Title: ZMO0342 (Aminotransferase), Zymomonas mobilis

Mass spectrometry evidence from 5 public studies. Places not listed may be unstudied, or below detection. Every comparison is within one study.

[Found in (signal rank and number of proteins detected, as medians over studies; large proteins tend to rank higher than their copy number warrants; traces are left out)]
- cultured cells	rank 82 of 1500 (5 studies, 55 to 140)

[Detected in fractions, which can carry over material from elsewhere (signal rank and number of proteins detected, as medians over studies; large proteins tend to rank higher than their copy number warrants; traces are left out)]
- cultured cells, culture medium	rank 69 of 1200 (1 study)

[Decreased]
- cellobiose-adapted growth vs glucose growth [cell pellets of Zymomonas mobilis ZM4 expressing Caulobacter crescentus glycosyl hydrolase GH3]: 1.6× (n=3)
- cellobiose-adapted growth vs glucose growth [extracellular fraction (culture supernatant) of Zymomonas mobilis ZM4 expressing Caulobacter crescentus glycosyl hydrolase GH3]: 2.8× (n=3)
- sucrose-adapted growth vs glucose growth [extracellular fraction (culture supernatant) of Zymomonas mobilis ZM4 expressing Caulobacter crescentus glycosyl hydrolase GH3]: 1.7× (n=3)
- minimal vs rich medium, anaerobic, growth phase [Zymomonas mobilis ZM4 cells grown in minimal medium with glucose vs Zymomonas mobilis ZM4 cells grown in rich medium with glucose]: 1.6× (n=3)
- minimal vs rich medium, anaerobic, stationary phase [Zymomonas mobilis ZM4 cells grown in minimal medium with glucose vs Zymomonas mobilis ZM4 cells grown in rich medium with glucose]: 1.6× (n=3)
- 0.3 M ethanol vs untreated minimal medium [Zymomonas mobilis ZM4 cultures grown anaerobically]: 1.6× (n=3)